Caenorhabditis elegans Ribokinase (CELE_F07A11.5)

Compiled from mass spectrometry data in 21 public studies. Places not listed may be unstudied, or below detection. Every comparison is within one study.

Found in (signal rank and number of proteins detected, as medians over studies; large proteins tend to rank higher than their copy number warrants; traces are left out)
whole body; no. 1700 of 5100 (5 studies, 760 to 2400)
dauer larva; no. 1300 of 3100 (1 study)
larva; no. 1500 of 3300 (1 study)
whole animal; no. 1900 of 4700 (4 studies, 1100 to 3000)
whole organism; no. 1800 of 4100 (6 studies, 1400 to 2400)
gonad; no. 1500 of 2500 (1 study)
young adult; no. 2200 of 5200 (2 studies, 1100 to 3400)

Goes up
daf-2(e1370) vs wild type, both at day 15 of adulthood — whole adult C. elegans worms — 6.3× (n=4)

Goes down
adult day 10 vs adult day 1 — single whole adult Caenorhabditis elegans worms — 2.6× (n=10)
adult day 10 vs adult day 5 — single whole adult Caenorhabditis elegans worms — 1.9× (n=10)
day 6 vs day 0, wild type — insoluble protein aggregates from Caenorhabditis elegans — 3.8× (n=3)
day 15 vs day 1 of adulthood, wild type — whole adult C. elegans worms — 5.1× (n=4)
adult day 12 vs adult day 2, both control RNAi — whole adult Caenorhabditis elegans worms fed E. coli HT115 — 1.7× (n=5)
200 µg/mL silica nanoparticles vs water mock control — whole 4-day-old adult Caenorhabditis elegans EG1285 unc-47p::GFP GABAergic reporter worms — 1.7× (n=6)